PE O-24:2_20:4

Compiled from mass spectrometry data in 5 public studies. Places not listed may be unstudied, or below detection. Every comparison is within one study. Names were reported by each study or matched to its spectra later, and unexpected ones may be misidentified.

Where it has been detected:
  HEK293 cells (Homo sapiens)  1 study
  HCT116 spheroids (Homo sapiens)  1 study
  HT-29 spheroids (Homo sapiens)  1 study
  blood (Homo sapiens)  1 study
  liver (Mus musculus)  1 study
  blood plasma (Mus musculus)  1 study

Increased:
  outer layer of 3D spheroid vs 2D monolayer [human HCT 116 colon carcinoma cells]: 3.6x (n=4)